# Homo sapiens TRIT1 – tRNA dimethylallyltransferase [Q9H3H1]

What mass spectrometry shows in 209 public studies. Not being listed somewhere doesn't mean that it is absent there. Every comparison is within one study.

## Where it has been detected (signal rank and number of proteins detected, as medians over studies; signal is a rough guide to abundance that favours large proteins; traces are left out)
- myotubes — no. 83 of 4800 (1 study)
- CD34+ hematopoietic stem/progenitor cells — no. 1000 of 7000 (1 study)
- mesenchymal stem cells — no. 1600 of 7500 (1 study)
- Ewing sarcoma cells — no. 1800 of 7300 (1 study)
- HaCaT cells (Homo sapiens with Human alphaherpesvirus 1) — no. 1800 of 5800 (1 study)
- COR-L24 cells — no. 2400 of 8500 (1 study)
- PSN1 cells — no. 2400 of 8900 (1 study)
- OECM-1 cells — no. 2400 of 6700 (1 study)
- urothelial cells — no. 2700 of 7500 (1 study)
- urothelial cells (Homo sapiens with BK polyomavirus) — no. 2800 of 7500 (1 study)
- MEL202 R625G-DEG cells — no. 2900 of 7900 (1 study)
- skin mast cells — no. 1900 of 2900 (1 study)
- adipose tissue mast cells — no. 2000 of 3000 (1 study)
- colorectal cancer organoids — no. 3000 of 6300 (2 studies, 2600 to 3400)
- THP-1 cells — no. 2900 of 6100 (7 studies, 2200 to 3300)
- LS180 cells — no. 3900 of 11000 (1 study)
- THP-1 cells (Homo sapiens with Semliki Forest virus) — no. 2600 of 4900 (1 study)
- 143B cells — no. 2600 of 4500 (1 study)
- K562 cells — no. 3300 of 7000 (14 studies, middle half 2800 to 3500)
- MM.1S cells — no. 3600 of 8300 (1 study)
- RH36 cells — no. 2600 of 4300 (1 study)
- renal proximal tubular epithelial cells — no. 3500 of 7500 (1 study)
- JJN-3 cells — no. 3700 of 8400 (1 study)
- glioblastoma cells — no. 3400 of 7200 (1 study)
- SCaBER cells — no. 3000 of 5400 (1 study)
- renal proximal tubular epithelial cells (Homo sapiens with BK polyomavirus) — no. 3600 of 7500 (1 study)
- PEO1 cells — no. 3300 of 6300 (1 study)
- OV231 cells — no. 3600 of 7200 (1 study)
- MDA-MB-468 cells — no. 4000 of 8800 (2 studies, 3400 to 4500)
- lymphoma cell lines — no. 4200 of 9100 (1 study)
- T-REx-293 cells — no. 4200 of 8900 (1 study)
- embryoid bodies — no. 4300 of 9500 (1 study)
- KYSE-270 cells — no. 4000 of 8300 (1 study)
- H460 cells — no. 3600 of 6500 (1 study)
- SET-2 cells — no. 3500 of 5900 (1 study)
- THP-1 macrophages (Homo sapiens with Vaccinia virus) — no. 3900 of 7200 (1 study)
- NCI-H660 cells — no. 4400 of 9500 (1 study)
- HFFF-TERT fibroblasts (Homo sapiens with human cytomegalovirus) — no. 3500 of 5800 (1 study)
- fibroblasts (Homo sapiens with Murine respirovirus) — no. 3900 of 7300 (1 study)
- THP-1 macrophages — no. 3700 of 6300 (2 studies, 3600 to 3700)
- SNU-C5 cells (Homo sapiens with Escherichia coli) — no. 4500 of 9100 (1 study)
- SW620 cells — no. 3900 of 6800 (3 studies, 2800 to 4600)
- HL-60 cells — no. 3600 of 5800 (2 studies, 3400 to 3700)
- MEG-01 cells — no. 4000 of 7300 (2 studies, 3600 to 4500)
- fibroblasts — no. 4000 of 7300 (1 study)
- cancer cell lines — no. 3900 of 6900 (2 studies, 3900 to 4000)
- A549-ACE2 cells — no. 3800 of 6300 (1 study)
- PANC-1 cells — no. 4100 of 7500 (4 studies, 1800 to 5400)
- T-ALL cells — no. 4100 of 7500 (1 study)
- HT-29 cells — no. 4100 of 7500 (3 studies, 4000 to 6400)
- NCI-H929 cells — no. 4400 of 8500 (1 study)
- N/TERT-1 keratinocytes — no. 4000 of 6900 (1 study)
- SNU-C5 cells — no. 4300 of 8000 (1 study)
- 1321N1 cells — no. 5000 of 11000 (1 study)
- U2OS cells — no. 4400 of 8300 (4 studies, 2800 to 6100)
- iPSC-derived cardiomyocytes — no. 5100 of 11000 (1 study)
- SW480 cells — no. 4500 of 8500 (3 studies, 4100 to 5300)
- HUVEC-CS cells — no. 3800 of 5900 (1 study)
- EBC-1 cells — no. 4100 of 7100 (1 study)
- A549-ACE2 cells (Homo sapiens with Severe acute respiratory syndrome coronavirus 2) — no. 3900 of 6300 (1 study)
- RKO cells — no. 4200 of 7300 (3 studies, 4100 to 4700)
- RD cells — no. 4400 of 7700 (2 studies, 3400 to 5300)
- UM-UC-3 cells — no. 3600 of 5200 (1 study)
- induced pluripotent stem cells — no. 4400 of 7900 (6 studies, 3200 to 5000)
- UT-7 cells — no. 3900 of 5900 (1 study)
- K029A cells — no. 4000 of 6300 (1 study)
- LNCaP cells — no. 4400 of 7600 (2 studies, 3900 to 5000)
- A375 cells — no. 4600 of 8100 (3 studies, 4500 to 4900)
- OV81.2 cells — no. 4300 of 7200 (1 study)
- Merkel cell carcinoma xenograft tumor (Homo sapiens with Mus musculus) — no. 5300 of 11000 (1 study)
- umbilical vein endothelial cells — no. 4100 of 6500 (1 study)
- SU.86.86 cells — no. 4600 of 7900 (1 study)
- H441 cells — no. 4600 of 7700 (2 studies, 4400 to 4700)
- iPSC-derived dopaminergic neurons — no. 4900 of 8800 (1 study)
- HAP1 cells — no. 4500 of 7400 (6 studies, 3700 to 5400)
- cultured cancer cells — no. 4800 of 8300 (1 study)
- SW1990 cells — no. 4400 of 7000 (1 study)
- U-937 cells — no. 4000 of 5800 (1 study)
- H1299 cells — no. 4500 of 7500 (2 studies, 3800 to 5300)
- HCT116 cells — no. 4400 of 7000 (10 studies, middle half 3900 to 4500)
- U-87 MG cells — no. 4700 of 7900 (2 studies)
- A2780 cells — no. 4600 of 7600 (2 studies, 4400 to 4800)
- HEK293 cells — no. 4800 of 8200 (10 studies, middle half 4000 to 5300)
- SW1463 cells — no. 4900 of 8600 (1 study)
- NALM-6 cells — no. 4800 of 8100 (1 study)
- proximal tubular epithelial cells — no. 4200 of 6400 (1 study)
- SEM cells — no. 4800 of 8100 (1 study)
- AML cells — no. 4300 of 6600 (1 study)
- HEL92.1.7 cells — no. 4100 of 5800 (1 study)
- SUM159PT cells — no. 4500 of 7200 (1 study)
- Huh7 cells — no. 4900 of 8500 (4 studies, 1900 to 6000)
- HEK293T cells — no. 4700 of 7800 (3 studies, 4300 to 6100)
- cancer-associated fibroblasts — no. 4300 of 6400 (1 study)
- osteosarcoma cells — no. 4600 of 7100 (1 study)
- Ramos cells — no. 4500 of 6800 (1 study)
- D283 Med cells — no. 5300 of 9600 (1 study)
- Jurkat cells — no. 4800 of 7700 (5 studies, 2800 to 4900)
- TEX cells — no. 4500 of 6800 (1 study)
- A431 cells — no. 4900 of 8000 (2 studies, 4700 to 5100)
- HMC3 cells — no. 5000 of 8100 (2 studies, 4900 to 5000)
- LM2 cells — no. 4800 of 7400 (1 study)
- TIG-3 cells — no. 4500 of 6700 (1 study)
- HT-1080 cells — no. 5100 of 8500 (2 studies, 5000 to 5300)
- KM12 cells — no. 4600 of 6700 (1 study)
- GAMG cells — no. 4900 of 7400 (1 study)
- CD4+ T cells — no. 5000 of 7700 (1 study)
- A549 cells (Homo sapiens with Influenza A virus) — no. 5300 of 8800 (2 studies, 4500 to 6100)
- DLD-1 cells — no. 5500 of 9300 (2 studies, 5100 to 5900)
- HaCaT cells — no. 5200 of 8400 (3 studies, 1900 to 5600)
- MD55A3 cells — no. 5000 of 7700 (1 study)
- BT-549 cells — no. 5000 of 7500 (1 study)
- HFFF-TERT fibroblasts (Homo sapiens with Human betaherpesvirus 5) — no. 5100 of 7800 (1 study)
- NCI-H1568 cells — no. 4900 of 7200 (1 study)
- Calu-3 cells (Homo sapiens with Severe acute respiratory syndrome coronavirus 2) — no. 5000 of 7400 (1 study)
- LP-1 cells — no. 5300 of 8100 (1 study)
- A-498 cells — no. 5000 of 7400 (1 study)
- KBM-7 cells — no. 5100 of 7500 (1 study)
- MDA-MB-231 cells — no. 5700 of 9400 (3 studies, 5300 to 6400)
- OVCAR-3 cells — no. 5500 of 8700 (2 studies, 4200 to 6700)
- induced neurons — no. 5200 of 7600 (1 study)
- SH-SY5Y cells — no. 5700 of 9400 (1 study)
- colon organoids — no. 5100 of 7500 (1 study)
- MCF7 cells — no. 5300 of 8000 (4 studies, 4400 to 5400)
- PC-3 cells — no. 5200 of 7600 (3 studies, 4000 to 5200)
- Flp-In T-REx 293 cells — no. 5600 of 8300 (1 study)
- embryonic stem cells — no. 5900 of 9300 (2 studies, 5800 to 6000)
- SK-MEL-28 cells — no. 6400 of 11000 (1 study)
- glioma stem cells — no. 5700 of 8500 (2 studies, 4800 to 6700)
- A549 cells — no. 5700 of 8200 (6 studies, 2800 to 6400)
- trophectoderm-like cells — no. 5900 of 8600 (1 study)
- foreskin fibroblasts — no. 6200 of 9000 (1 study)
- prostate cancer cells — no. 6600 of 9600 (1 study)

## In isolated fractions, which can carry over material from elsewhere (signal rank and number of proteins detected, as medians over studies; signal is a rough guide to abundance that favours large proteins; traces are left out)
- K562 cells, mitochondria — no. 930 of 3100 (1 study)

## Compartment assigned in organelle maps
- mitochondrion — liver, HEK293 cells, SGBS adipocytes
- cytosol, including cytoskeleton — HCC827 cells, NCI-H322 cells

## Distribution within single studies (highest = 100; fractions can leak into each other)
- HCC38 cells 100, SUM149PT cells 76, MDA-MB-157 cells 63, CAL-51 cells 62, down to HCC1419 cells 45
- HCC2157 cells 100, MDA-MB-468 cells 53, MDA-MB-231 cells 50, BT-549 cells 49, down to MDA-MB-453 cells 31
- COR-L24 cells 100, KYSE-270 cells 31, SU.86.86 cells 24
- PANC-1 cells 100, Panc 10.05 cells 51, SW1990 cells 50, HPAC cells 41, down to MIA PaCa-2 cells 9
- fractions of MDA-MB-231 cells: large extracellular vesicles 100, motile vesicles 72, blebbisomes 42, small extracellular vesicles 36

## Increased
- EBV infection (2 days) vs uninfected [primary B cells isolated from human peripheral blood and cultured]: 1.9x (n=3)
- EBV infection (4 days) vs uninfected [primary B cells isolated from human peripheral blood and cultured]: 2.1x (n=3)
- EBV infection (7 days) vs uninfected [primary B cells isolated from human peripheral blood and cultured]: 2x (n=3)
- EBV infection (14 days) vs uninfected [primary B cells isolated from human peripheral blood and cultured]: 1.7x (n=3)
- EBV infection (28 days) vs uninfected [primary B cells isolated from human peripheral blood and cultured]: 1.8x (n=3)
- alpha variant SARS-CoV-2 (7 days) vs not infected [human Calu-3 lung adenocarcinoma cells]: 1.3x (n=3)
- invasive carcinoma vs FOXJ1-negative epithelium [laser-microdissected epithelial cells from human fallopian tube lesions and high-grade serous carcinoma]: 1.9x (n=6)
- narciclasine (24 h) vs DMSO [human HMC3 microglial cells]: 1.6x (n=3)
- iPSC 201B7 vs parental dermal fibroblasts [human induced pluripotent stem cells 201B7 vs human dermal fibroblasts HDF1388 in culture]: 2.3x (n=3)
- pitavastatin plus GGPP vs pitavastatin alone, in BRAF-inhibitor resistant cells [human K029A melanoma cells]: 1.5x (n=3)
- large cell neuroendocrine carcinoma vs adenocarcinoma [early-stage non-small cell lung cancer tumours]: 1.4x (n=10)
- IGF1 supplementation vs none, day 3 of differentiation [primary human myotubes differentiated in culture from skeletal muscle myoblasts in serum-free medium]: 1.8x (n=4)
- IGF1 supplementation vs none, day 5 of differentiation [primary human myotubes differentiated in culture from skeletal muscle myoblasts in serum-free medium]: 1.5x (n=4)
- day 10 vs day 1 of differentiation, without IGF1 [primary human myotubes differentiated in culture from skeletal muscle myoblasts in serum-free medium]: 4.1x (n=4)
- day 10 vs day 1 of differentiation, with IGF1 [primary human myotubes differentiated in culture from skeletal muscle myoblasts in serum-free medium]: 3.6x (n=4)
- signet ring carcinoma cells vs non-cancerous epithelial cells [laser-microdissected cells from formalin-fixed prostate tissue of a patient with signet ring cell carcinoma]: 28x (n=3)

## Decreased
- gemcitabine (20 nM, 24 h) vs untreated [human A375 melanoma cells]: 1.6x (n=3)
- vemurafenib (24 h) vs untreated [human A375 melanoma cells]: 1.5x (n=3)
- cortical organoids (IDMA medium) vs undifferentiated iPSCs [10-week cortical organoids differentiated from human induced pluripotent stem cells vs human induced pluripotent stem cells (UCLiOO017-A-1 line)]: quantified only in iPSC (n=3)
- auxin-induced UPF1 depletion (24 h) vs DMSO [human HCT116 cells with auxin-inducible degron-tagged UPF1]: 1.6x (n=4)
- COX6B1 knockout vs wild type [human HEK293 cells]: quantified only in Wild type (n=3)
- chronic heat stress 39 °C for 1 day vs 37 °C, wild type [human HEK293T cells]: 1.7x (n=3)
- chronic heat stress 39 °C for 4 days vs 37 °C, wild type [human HEK293T cells]: 1.6x (n=3)
- chronic heat stress 39 °C for 1 day vs 37 °C, Hsp90α knockout [human HEK293T cells]: 2.3x (n=3)
- chronic heat stress 39 °C for 4 days vs 37 °C, Hsp90α knockout [human HEK293T cells]: 2.4x (n=3); this study has 2 more such comparisons
- serum starvation (0.01% FBS, 1 day) vs complete medium [proliferative early-passage human IMR90 lung fibroblasts]: 1.5x (n=3)
- hydrogen peroxide (2 h, lysed 24 h later) vs untreated [proliferative early-passage human IMR90 lung fibroblasts]: 1.5x (n=3)
- induced hepatocytes vs iPSCs, both control [induced hepatocytes differentiated from human iPSCs in culture vs human induced pluripotent stem cells]: quantified only in iPSC control (n=5)
- Ngn2-induced neurons (18 days) vs hiPSCs [human hiPSC-derived Ngn2-induced neurons vs human hiPSCs]: 3.9x (n=2)
- day 1 vs day 0 of neuronal differentiation [H9 human embryonic stem cells differentiating into induced neurons by NGN2 induction]: 1.6x (n=2)
- day 2 vs day 0 of neuronal differentiation [H9 human embryonic stem cells differentiating into induced neurons by NGN2 induction]: 1.7x (n=2)
- day 4 vs day 0 of neuronal differentiation [H9 human embryonic stem cells differentiating into induced neurons by NGN2 induction]: 1.9x (n=2)
- day 6 vs day 0 of neuronal differentiation [H9 human embryonic stem cells differentiating into induced neurons by NGN2 induction]: 2.4x (n=2); this study has 3 more such comparisons
- day 17 of differentiation vs day 0 [human induced pluripotent stem cells differentiated into keratinocytes in culture]: 1.8x (n=5)
- day 7 of neuronal differentiation vs undifferentiated iPSCs [human KOLF2.1J iPSCs differentiated into neurons in culture]: 2.9x (n=5)
- HSV-1 (MOI 0.1, 5 days) vs mock infection [human iPSC-derived (KOLF2.1J) neurons differentiated for 21 days]: 2.8x (n=3)
- day 7 of differentiation vs day 0 iPSCs [human Ff-I01 iPSCs differentiated into hepatocyte-like cells in 2D culture]: 1.7x (n=3)
- day 9 of differentiation vs day 0 iPSCs [human Ff-I01 iPSCs differentiated into hepatocyte-like cells in 2D culture]: 1.6x (n=3)
- day 11 of differentiation vs day 0 iPSCs [human Ff-I01 iPSCs differentiated into hepatocyte-like cells in 2D culture]: 1.9x (n=3)
- day 13 of differentiation vs day 0 iPSCs [human Ff-I01 iPSCs differentiated into hepatocyte-like cells in 2D culture]: 3x (n=3); this study has 2 more such comparisons
- apical-out suspension culture vs Matrigel culture, both in differentiation medium for 6 days [human jejunal enteroids derived from adult stem cells]: 3.8x (n=4)
- heat shock (1 h recovery) vs mock shock [NP-40-soluble proteins of human K562 cells]: 1.3x (n=3)
- MYLIP knockdown vs non-targeting control [lysosomes isolated by Lyso-IP from human K562 CRISPRi cells (total lysosomal extract)]: 1.3x (n=3)
- ATP6V1E1 knockdown vs non-targeting control [lysosomes isolated by Lyso-IP from human K562 CRISPRi cells (total lysosomal extract)]: 1.3x (n=3)
- 10 nM R1881 vs ethanol vehicle [human LNCaP cells grown in charcoal-stripped serum medium]: 1.7x (n=3)
- compound T (48 h) vs DMSO [human LNCaP cells]: 1.5x (n=3)
- long-term estrogen-deprived (LTED) cells in their own estrogen-free medium vs parental cells in normal medium [human MCF7 breast cancer cells]: 1.6x (n=3)
- palbociclib (7 days) vs DMSO, in serum-containing medium [human MDA-MB-231 breast cancer cells]: 1.5x (n=2)
- palbociclib (7 days) vs DMSO, serum-free medium for the last 24 h [human MDA-MB-231 breast cancer cells]: 1.4x (n=3)
- 100 nM crenolanib vs DMSO control [human MOLM-14 acute myeloid leukemia cells]: 1.3x (n=3)
- 5 uM brequinar (7 days) vs DMSO [human PaTu-8902 pancreatic cancer cells]: 1.4x (n=3)
- compound T (48 h) vs DMSO [human PC3 cells]: 2.9x (n=3)
- 10 µM TBBPA vs DMSO (4 days) [in vitro differentiated human SGBS adipocytes]: 1.6x (n=4)
- 10 µM TBBPA vs DMSO (8 days) [in vitro differentiated human SGBS adipocytes]: 1.7x (n=4)
- 500 nM decitabine vs untreated [human SKOV3-IP1 ovarian cancer cells]: quantified only in control (n=3)

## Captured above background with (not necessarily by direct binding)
- MTS-APEX2 labelling pull-down vs negative control [streptavidin pull-downs of biotin-labelled proteins from human HEK293 cells expressing mitochondrial matrix-targeted APEX2]: quantified only in MTS-APEX2 (n=3)
- Env BioID vs negative control [BioID proximity-labelled proteins from human T-REx HEK293 cells]: 4.5x (n=4)
- NS2A BioID vs negative control [BioID proximity-labelled proteins from human T-REx HEK293 cells]: 8.9x (n=3)
- NS4B BioID vs negative control [BioID proximity-labelled proteins from human T-REx HEK293 cells]: 4.8x (n=4)

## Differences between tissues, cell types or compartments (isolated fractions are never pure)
- membrane/organelle fraction vs cytosol, resting cells [Homo sapiens CD4+ T cells]: 1.9x higher (n=3)
- HT-29 cells vs iPSCs [Homo sapiens]: 1.4x lower (n=3)
- MoVes vs small EVs [extracellular vesicles from human MDA-MB-231 breast cancer cells]: 2.1x higher (n=3)
- RKO cells vs iPSCs [Homo sapiens]: 1.6x lower (n=3)

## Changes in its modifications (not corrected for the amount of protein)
- S431 phosphorylation (Q9H3H1): 10% serum (10 min) vs untreated [human cardiac myocytes (HCM) in culture]: 2.4x higher (n=4)
- S431 phosphorylation (Q9H3H1): 10% serum (10 min) vs untreated [human DLD-1 cells]: 24x higher (n=4)
- S431 phosphorylation (Q9H3H1): 10% serum (10 min) vs untreated [human ML-1 cells]: 6.6x higher (n=4)
- S455 phosphorylation (Q9H3H1): vvDD-IL2 vaccinia virus infection vs mock [human PANC-1 pancreatic carcinoma cells]: 1.3x lower (n=4)
- S455 phosphorylation (Q9H3H1): okadaic acid vs untreated [human retinal pigment epithelial cells]: 1.3x lower (n=3)
- S455 phosphorylation (Q9H3H1): DYRK1A(WT)-SFB overexpression vs parental [human RPE-1 retinal pigment epithelial cells]: 2.1x lower (n=4)
- S455 phosphorylation (Q9H3H1): kinase-dead DYRK1A(K188R)-SFB vs wild-type DYRK1A-SFB overexpression [human RPE-1 retinal pigment epithelial cells]: 1.9x higher (n=4)